## Histidine--tRNA ligase (hisS), Clostridioides difficile

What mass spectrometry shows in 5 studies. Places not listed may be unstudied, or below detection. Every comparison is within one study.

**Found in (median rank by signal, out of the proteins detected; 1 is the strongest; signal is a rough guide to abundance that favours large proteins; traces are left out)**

cultured cells — #420 of 1600 (3 studies, 330 to 740)
cultured cells (Clostridioides difficile with Agathobacter rectalis) — #520 of 1700 (1 study)
spores — #670 of 1100 (1 study)

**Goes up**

Clostridioides difficile ATCC 9689 cells grown in RCM medium in a transwell bottom chamber | co-culture with Bifidobacterium longum (separated by transwell membrane, 10 h) vs monoculture | 1.5× (n=4)
Clostridioides difficile 630 grown anaerobically in mGAM medium | co-culture with Agathobacter rectalis vs mono-culture | 1.6× (n=4)